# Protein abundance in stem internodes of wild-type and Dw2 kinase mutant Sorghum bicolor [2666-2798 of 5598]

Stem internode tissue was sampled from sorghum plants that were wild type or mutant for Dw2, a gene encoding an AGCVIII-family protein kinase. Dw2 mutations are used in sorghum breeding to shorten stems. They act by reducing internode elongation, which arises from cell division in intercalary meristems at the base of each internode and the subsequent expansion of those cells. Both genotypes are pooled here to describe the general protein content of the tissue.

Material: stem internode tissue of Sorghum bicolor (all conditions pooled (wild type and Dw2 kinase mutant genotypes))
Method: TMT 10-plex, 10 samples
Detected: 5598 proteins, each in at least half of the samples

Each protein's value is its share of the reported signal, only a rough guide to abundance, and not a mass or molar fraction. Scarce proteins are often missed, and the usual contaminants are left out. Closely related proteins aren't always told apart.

Arabidopsis DNA repair-recombination protein (RAD50) Rice RecF/RecN/SMC N terminal domain containing protein, expressed (Sobic.004G151000.1): 70 ppm
Arabidopsis Co-chaperone GrpE family protein Rice co-chaperone GrpE protein, putative, expressed (Sobic.004G212400.2): 70 ppm
Arabidopsis B-cell receptor-associated 31-like Rice prefoldin, putative, expressed (Sobic.010G153100.1): 70 ppm
Arabidopsis ribosomal protein L30 family protein Rice ribosomal protein L30 containing protein, expressed (Sobic.001G031800.1): 70 ppm
Arabidopsis Rice expressed protein (Sobic.010G067600.1): 69 ppm
Arabidopsis chaperonin 10 Rice chaperonin, putative, expressed (Sobic.007G058700.1): 69 ppm
Arabidopsis Rice uvrB/uvrC motif family protein, expressed (Sobic.007G205900.1): 69 ppm
Arabidopsis SKP1-like 4 Rice Skp1 family, dimerisation domain containing protein, expressed (Sobic.002G280200.1): 69 ppm
Arabidopsis Ribosomal protein S6e Rice 40S ribosomal protein S6, putative, expressed (Sobic.002G379500.4): 69 ppm
Arabidopsis Plant protein of unknown function (DUF869) Rice myosin heavy chain-related, putative, expressed (Sobic.005G055600.1): 69 ppm
Arabidopsis Rice expressed protein (Sobic.009G109600.3): 69 ppm
Arabidopsis AAA-type ATPase family protein Rice 26S protease regulatory subunit S10B, putative, expressed (Sobic.010G187600.1): 69 ppm
Arabidopsis Subtilase family protein Rice OsSub31 - Putative Subtilisin homologue, expressed (Sobic.001G081100.1): 69 ppm
Arabidopsis glyceraldehyde-3-phosphate dehydrogenase of plastid 1 Rice glyceraldehyde-3-phosphate dehydrogenase, putative, expressed (Sobic.010G262433.1): 69 ppm
Arabidopsis RNA-binding (RRM/RBD/RNP motifs) family protein Rice proline rich protein 3, putative, expressed (Sobic.007G091600.1): 69 ppm
Arabidopsis photosynthetic electron transfer C Rice cytochrome b6-f complex iron-sulfur subunit, chloroplast precursor, putative, expressed (Sobic.009G143100.1): 69 ppm
Arabidopsis SNF1-related protein kinase regulatory subunit gamma 1 Rice CBS domain containing membrane protein, putative, expressed (Sobic.006G047000.4): 69 ppm
Arabidopsis phosphotyrosyl phosphatase activator (PTPA) family protein Rice serine/threonine-protein phosphatase 2A activator 2, putative, expressed (Sobic.010G088300.1): 69 ppm
Arabidopsis Transducin/WD40 repeat-like superfamily protein Rice WD domain, G-beta repeat domain containing protein, expressed (Sobic.001G004100.2): 69 ppm
Arabidopsis acyl carrier protein 4 Rice acyl carrier protein, putative, expressed (Sobic.008G116400.1): 69 ppm
Arabidopsis Rice expressed protein (Sobic.003G016400.1): 69 ppm
Arabidopsis HSP20-like chaperones superfamily protein Rice hsp20/alpha crystallin family protein, putative, expressed (Sobic.009G255200.1): 69 ppm
Arabidopsis Peptidase M20/M25/M40 family protein Rice hydrolase, putative, expressed (Sobic.001G022000.1): 69 ppm
Arabidopsis SNF1-related protein kinase 2.10 Rice CAMK_CAMK_like.28 - CAMK includes calcium/calmodulin depedent protein kinases, expressed (Sobic.006G279100.1): 69 ppm
Arabidopsis SNF7 family protein Rice SNF7 domain containing protein, putative, expressed (Sobic.005G017300.3): 69 ppm
Arabidopsis COBRA-like protein-7 precursor Rice COBRA-like protein 7 precursor, putative, expressed (Sobic.001G399900.1): 69 ppm
Arabidopsis protein binding Rice actin-related protein 2/3 complex subunit 4, putative, expressed (Sobic.001G013200.1): 69 ppm
Arabidopsis methyltransferases (Sobic.004G177100.1): 68 ppm
Arabidopsis Rice expressed protein (Sobic.001G393700.1): 68 ppm
Sobic.001G436300.1: 68 ppm
Arabidopsis Vacuolar sorting protein 39 Rice retrotransposon protein, putative, SINE subclass, expressed (Sobic.001G114000.1): 68 ppm
Arabidopsis O-fucosyltransferase family protein Rice GDP-fucose protein-O-fucosyltransferase 2, putative, expressed (Sobic.002G347900.1): 68 ppm
Arabidopsis replication factor C 2 Rice RFC2 - Putative clamp loader of PCNA, replication factor C subunit 2, expressed (Sobic.006G183100.1): 68 ppm
Arabidopsis DNAse I-like superfamily protein Rice endonuclease/exonuclease/phosphatase family domain containing protein, expressed (Sobic.001G493200.4): 68 ppm
Arabidopsis cell division cycle protein 48-related / CDC48-related Rice bromodomain protein 103, putative, expressed (Sobic.002G263700.1): 68 ppm
Arabidopsis expansin A13 Rice expansin precursor, putative, expressed (Sobic.006G191700.1): 68 ppm
Arabidopsis xylem bark cysteine peptidase 3 Rice oryzain alpha chain precursor, putative, expressed (Sobic.009G190600.1): 68 ppm
Arabidopsis mevalonate kinase Rice GHMP kinases ATP-binding protein, putative, expressed (Sobic.004G012400.1): 68 ppm
Arabidopsis isoamylase 3 Rice glycogen operon protein glgX, putative, expressed (Sobic.002G233600.4): 68 ppm
Arabidopsis D-isomer specific 2-hydroxyacid dehydrogenase family protein Rice erythronate-4-phosphate dehydrogenase domain containing protein, expressed (Sobic.002G101300.1): 68 ppm
Arabidopsis Rice early fruit mRNA, putative, expressed (Sobic.009G065900.1): 68 ppm
Arabidopsis fructose-bisphosphate aldolase 2 Rice fructose-bisphospate aldolase isozyme, putative, expressed (Sobic.005G056400.1): 68 ppm
Arabidopsis FAD-dependent oxidoreductase family protein Rice FAD dependent oxidoreductase domain containing protein, expressed (Sobic.002G037800.1): 68 ppm
Arabidopsis fructose-2,6-bisphosphatase Rice 6PF-2-K/Fru-2,6-P2ASE liver isozyme, putative, expressed (Sobic.001G405300.4): 68 ppm
Arabidopsis acyl-CoA binding protein 4 Rice kelch repeat protein, putative, expressed (Sobic.008G118400.1): 68 ppm
Arabidopsis NAD(P)-binding Rossmann-fold superfamily protein Rice oxidoreductase domain protein, putative, expressed (Sobic.002G153000.2): 68 ppm
Arabidopsis serine carboxypeptidase-like 45 Rice OsSCP63 - Putative Serine Carboxypeptidase homologue, expressed (Sobic.005G129600.1): 68 ppm
Arabidopsis alpha/beta-Hydrolases superfamily protein Rice lipase, putative, expressed (Sobic.003G261500.2): 68 ppm
Arabidopsis Peroxidase superfamily protein Rice peroxidase precursor, putative, expressed (Sobic.003G121000.1): 68 ppm
Arabidopsis ATP binding (Sobic.002G042500.1): 68 ppm
Arabidopsis Mitochondrial glycoprotein family protein Rice mitochondrial glycoprotein, putative, expressed (Sobic.003G310600.2): 68 ppm
Arabidopsis RNA helicase family protein Rice pre-mRNA-splicing factor ATP-dependent RNA helicase PRP16, putative, expressed (Sobic.002G313400.1): 68 ppm
Arabidopsis Protein prenylyltransferase superfamily protein Rice tetratricopeptide repeat domain containing protein, expressed (Sobic.002G126800.4): 68 ppm
Arabidopsis Glycosyltransferase family 61 protein Rice glycosyltransferase, putative, expressed (Sobic.004G134100.3): 67 ppm
Arabidopsis Leucine-rich repeat protein kinase family protein Rice receptor-like protein kinase 2 precursor, putative, expressed (Sobic.009G174100.1): 67 ppm
Arabidopsis Calcium-dependent lipid-binding (CaLB domain) family protein Rice GTPase activating protein, putative, expressed (Sobic.002G307600.1): 67 ppm
Arabidopsis CTC-interacting domain 11 Rice RNA recognition motif containing protein, putative, expressed (Sobic.010G160300.1): 67 ppm
Arabidopsis lysm domain GPI-anchored protein 1 precursor Rice lysM domain-containing GPI-anchored protein 1 precursor, putative, expressed (Sobic.010G079100.1): 67 ppm
Arabidopsis Thioredoxin superfamily protein Rice SCO1 protein homolog, mitochondrial precursor, putative, expressed (Sobic.002G184900.1): 67 ppm
Arabidopsis S-adenosyl-L-methionine-dependent methyltransferases superfamily protein Rice Methyltransferase small domain containing protein, expressed (Sobic.001G031200.1): 67 ppm
Arabidopsis Basic helix-loop-helix (bHLH) DNA-binding family protein Rice transcription factor MYC7E, putative, expressed (Sobic.001G287600.1): 67 ppm
Arabidopsis MAR binding filament-like protein 1 Rice MAR-binding filament-like protein 1, putative, expressed (Sobic.003G042100.5): 67 ppm
Arabidopsis receptor for activated C kinase 1C Rice WD repeat-containing protein, putative, expressed (Sobic.003G261100.1): 67 ppm
Arabidopsis Peroxidase superfamily protein Rice peroxidase precursor, putative, expressed (Sobic.002G003200.1): 67 ppm
Arabidopsis heat shock protein 70 (Hsp 70) family protein Rice DnaK family protein, putative, expressed (Sobic.010G230600.1): 67 ppm
Arabidopsis peroxin 19-1 Rice peroxisomal biogenesis factor 19, putative, expressed (Sobic.004G293700.1): 67 ppm
Arabidopsis Ribosomal protein L18e/L15 superfamily protein Rice 50S ribosomal protein L15, putative, expressed (Sobic.003G141700.1): 67 ppm
Arabidopsis Nucleotide-diphospho-sugar transferases superfamily protein Rice dolichyl-phosphate beta-glycosyltransferase, putative, expressed (Sobic.001G031100.1): 67 ppm
Arabidopsis Rice transposon protein, putative, Mutator sub-class, expressed (Sobic.003G365000.1): 67 ppm
Arabidopsis NADH dehydrogenase (ubiquinone)s Rice expressed protein (Sobic.004G183200.1): 67 ppm
Arabidopsis Protein phosphatase 2C family protein Rice protein phosphatase 2C, putative, expressed (Sobic.010G211300.1): 67 ppm
Arabidopsis Peroxidase superfamily protein Rice peroxidase precursor, putative, expressed (Sobic.002G234200.3): 67 ppm
Arabidopsis HEAT repeat (Sobic.004G001500.1): 67 ppm
Arabidopsis NOP56-like pre RNA processing ribonucleoprotein Rice nucleolar protein NOP5-1, putative, expressed (Sobic.003G407800.1): 67 ppm
Arabidopsis cullin 3 Rice cullin, putative, expressed (Sobic.004G237400.1): 67 ppm
Arabidopsis Rice conserved oligomeric complex COG6 family protein, expressed (Sobic.001G449900.1): 66 ppm
Arabidopsis Cystathionine beta-synthase (CBS) family protein Rice CBS domain-containing protein, putative, expressed (Sobic.003G404100.1): 66 ppm
Arabidopsis Rice expressed protein (Sobic.004G194900.1): 66 ppm
Arabidopsis Haloacid dehalogenase-like hydrolase (HAD) superfamily protein Rice cbbY protein-related, putative, expressed (Sobic.008G183700.1): 66 ppm
Arabidopsis Cleavage/polyadenylation specificity factor, 25kDa subunit Rice cleavage and polyadenylation specificity factor subunit 5, putative, expressed (Sobic.006G272200.1): 66 ppm
Arabidopsis HCP-like superfamily protein Rice Sel1 repeat domain containing protein, putative, expressed (Sobic.001G431000.1): 66 ppm
Arabidopsis GDSL-like Lipase/Acylhydrolase superfamily protein Rice GDSL-like lipase/acylhydrolase, putative, expressed (Sobic.003G153600.2): 66 ppm
Arabidopsis Eukaryotic aspartyl protease family protein Rice aspartic protease, putative, expressed (Sobic.005G227000.1): 66 ppm
Arabidopsis DHHC-type zinc finger family protein Rice zinc finger DHHC domain-containing protein, putative, expressed (Sobic.009G151400.1): 66 ppm
Arabidopsis vacuolar ATP synthase subunit H family protein Rice vacuolar ATP synthase subunit H, putative, expressed (Sobic.002G332750.1): 66 ppm
Arabidopsis monogalactosyl diacylglycerol synthase 1 Rice monogalactosyldiacylglycerol synthase, putative, expressed (Sobic.002G206200.1): 66 ppm
Arabidopsis PRA1 (Prenylated rab acceptor) family protein Rice prenylated rab acceptor, putative, expressed (Sobic.003G030800.1): 66 ppm
Arabidopsis CCCH-type zinc fingerfamily protein with RNA-binding domain Rice RNA-binding motif protein, putative, expressed (Sobic.004G263900.1): 66 ppm
Arabidopsis Ribosomal protein L4/L1 family Rice ribosomal protein L4, putative, expressed (Sobic.001G050700.3): 66 ppm
Arabidopsis purple acid phosphatase 27 Rice nucleotide pyrophosphatase/phosphodiesterase, putative, expressed (Sobic.006G038800.1): 66 ppm
Arabidopsis S-adenosyl-L-methionine-dependent methyltransferases superfamily protein Rice methyltransferase domain containing protein, expressed (Sobic.006G049600.1): 66 ppm
Arabidopsis Rice expressed protein (Sobic.010G256200.1): 66 ppm
Arabidopsis golgi snare 12 Rice vesicle transport v-SNARE protein, putative, expressed (Sobic.004G025300.1): 66 ppm
Arabidopsis Aldolase-type TIM barrel family protein Rice hydroxyacid oxidase 1, putative, expressed (Sobic.006G220500.2): 66 ppm
Arabidopsis Protein of unknown function (DUF544) Rice ubiquitin interaction motif family protein, expressed (Sobic.010G261600.1): 66 ppm
Arabidopsis Ribosomal L38e protein family Rice 60S ribosomal protein L38, putative, expressed (Sobic.002G331300.1): 66 ppm
Arabidopsis Ribosomal protein S30 family protein Rice expressed protein (Sobic.010G057100.1): 66 ppm
Arabidopsis Rice expressed protein (Sobic.003G179500.1): 66 ppm
Arabidopsis electron transport SCO1/SenC family protein Rice SCO1 protein homolog, mitochondrial precursor, putative, expressed (Sobic.004G048700.1): 65 ppm
Arabidopsis RNA-binding KH domain-containing protein Rice KH domain containing protein, putative, expressed (Sobic.003G336500.1): 65 ppm
Arabidopsis LisH dimerisation motif (Sobic.003G214600.1): 65 ppm
Arabidopsis 3-oxo-5-alpha-steroid 4-dehydrogenase family protein Rice 3-oxo-5-alpha-steroid 4-dehydrogenase, putative, expressed (Sobic.003G071600.1): 65 ppm
Arabidopsis Rice expressed protein (Sobic.010G038700.1): 65 ppm
Arabidopsis Putative glycosyl hydrolase of unknown function (DUF1680) Rice DUF1680 domain containing protein, putative, expressed (Sobic.010G190700.1): 65 ppm
Arabidopsis Zinc finger C-x8-C-x5-C-x3-H type family protein Rice zinc finger C-x8-C-x5-C-x3-H type family protein, expressed (Sobic.003G346700.1): 65 ppm
Arabidopsis Pyridoxal phosphate (PLP)-dependent transferases superfamily protein Rice cystathionine gamma-synthase, putative, expressed (Sobic.001G357300.3): 65 ppm
Arabidopsis Kinesin motor family protein Rice kinesin motor domain containing protein, putative, expressed (Sobic.001G196000.1): 65 ppm
Arabidopsis AMP deaminase, putative / myoadenylate deaminase, putative Rice AMP deaminase, putative, expressed (Sobic.009G104800.1): 65 ppm
Arabidopsis prefoldin 3 Rice prefoldin, putative, expressed (Sobic.008G130400.1): 65 ppm
Arabidopsis actin 7 Rice actin, putative, expressed (Sobic.001G197400.1): 65 ppm
Arabidopsis Heavy metal transport/detoxification superfamily protein Rice heavy metal-associated domain containing protein, expressed (Sobic.006G032200.2): 65 ppm
Arabidopsis Domain of unknown function (DUF1726) (Sobic.009G246500.1): 65 ppm
Arabidopsis C2H2 zinc-finger protein SERRATE (SE) Rice ZOS8-11 - C2H2 zinc finger protein, expressed (Sobic.007G200600.1): 65 ppm
Arabidopsis RNA-binding (RRM/RBD/RNP motifs) family protein Rice RNA recognition motif containing protein, putative, expressed (Sobic.009G246950.1): 65 ppm
Arabidopsis FKBP-like peptidyl-prolyl cis-trans isomerase family protein Rice peptidyl-prolyl cis-trans isomerase, FKBP-type, putative, expressed (Sobic.009G162200.1): 65 ppm
Arabidopsis Domain of unknown function (DUF303) Rice receptor protein kinase, putative, expressed (Sobic.001G004800.1): 65 ppm
Arabidopsis APS reductase 3 Rice OsAPRL1 adenosine 5\-phosphosulfate reductase-like OsAPRL1, expressed (Sobic.002G314300.1): 65 ppm
Arabidopsis PHE ammonia lyase 1 Rice phenylalanine ammonia-lyase, putative, expressed (Sobic.004G220700.1): 65 ppm
Arabidopsis Uncharacterised protein family (UPF0497) Rice membrane associated DUF588 domain containing protein, putative, expressed (Sobic.006G037300.1): 65 ppm
Arabidopsis P-loop containing nucleoside triphosphate hydrolases superfamily protein Rice DEAD-box ATP-dependent RNA helicase, putative, expressed (Sobic.001G049500.2): 65 ppm
Arabidopsis Flavin containing amine oxidoreductase family Rice protoporphyrinogen oxidase, chloroplast precursor, putative, expressed (Sobic.003G137100.1): 65 ppm
Arabidopsis ascorbate peroxidase 3 Rice OsAPx4 - Peroxisomal Ascorbate Peroxidase encoding gene 5,8,9, expressed (Sobic.007G177000.1): 65 ppm
Arabidopsis KH domain-containing protein / zinc finger (CCCH type) family protein Rice zinc finger C-x8-C-x5-C-x3-H type family protein, expressed (Sobic.006G256500.2): 65 ppm
Sobic.008G021200.1: 64 ppm
Arabidopsis riboflavin kinase/FMN hydrolase Rice haloacid dehalogenase-like hydrolase domain-containing protein 1A, putative, expressed (Sobic.001G524500.2): 64 ppm
Arabidopsis transcription regulator NOT2/NOT3/NOT5 family protein Rice CCR4-NOT transcription factor, putative, expressed (Sobic.001G151100.1): 64 ppm
Arabidopsis translocase inner membrane subunit 44-2 Rice tim44-like domain containing protein, expressed (Sobic.002G428100.2): 64 ppm
Arabidopsis RNA-binding KH domain-containing protein Rice KH domain-containing protein, putative, expressed (Sobic.007G071200.3): 64 ppm
Arabidopsis BSD domain-containing protein Rice BSD, putative, expressed (Sobic.009G194300.1): 64 ppm
Arabidopsis Cyclophilin-like peptidyl-prolyl cis-trans isomerase family protein Rice peptidyl-prolyl cis-trans isomerase, putative, expressed (Sobic.010G021100.1): 64 ppm
Arabidopsis Class II aaRS and biotin synthetases superfamily protein Rice prolyl-tRNA synthetase, putative, expressed (Sobic.002G043600.1): 64 ppm
Arabidopsis Leucine-rich repeat protein kinase family protein Rice receptor-like protein kinase precursor, putative, expressed (Sobic.001G381100.1): 64 ppm
Arabidopsis alpha-galactosidase 2 Rice alpha-galactosidase precursor, putative, expressed (Sobic.001G208100.1): 64 ppm